== Gallus gallus Anaphase promoting complex subunit 7 (ANAPC7) ==

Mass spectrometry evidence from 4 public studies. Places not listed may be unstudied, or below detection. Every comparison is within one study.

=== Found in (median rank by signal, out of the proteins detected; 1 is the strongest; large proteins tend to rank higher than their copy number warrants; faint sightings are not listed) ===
DT40 cells [no. 1800 of 4100 (1 study)]
bursa of Fabricius (Gallus gallus with Reticuloendotheliosis virus) [no. 2200 of 5600 (1 study)]
midbrain [no. 2800 of 5800 (1 study)]
chondrogenic micromass culture [no. 3200 of 5900 (1 study)]

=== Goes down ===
day 6 vs day 1 of chondrogenic culture, in chondrogenic micromass cultures from chicken embryonic limb bud chondroprogenitor cells: 2.3-fold (n=3)